# Schizosaccharomyces pombe Probable D-xylose 1-dehydrogenase (NADP(+)) (dhd1)

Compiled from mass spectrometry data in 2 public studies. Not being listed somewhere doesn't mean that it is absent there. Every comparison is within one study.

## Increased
  phosphate-free medium for 4 h vs before starvation, in Schizosaccharomyces pombe whole-cell lysates: 2-fold
  phosphate-free medium for 8 h vs before starvation, in Schizosaccharomyces pombe whole-cell lysates: 3.8-fold
  phosphate-free medium for 12 h vs before starvation, in Schizosaccharomyces pombe whole-cell lysates: 4.5-fold
  phosphate-free medium for 24 h vs before starvation, in Schizosaccharomyces pombe whole-cell lysates: 5.4-fold
  phosphate starvation for 12 h vs phosphate-replete medium, in culture medium of Schizosaccharomyces pombe cells grown in defined synthetic medium for 12 h: 4.8-fold (n=3)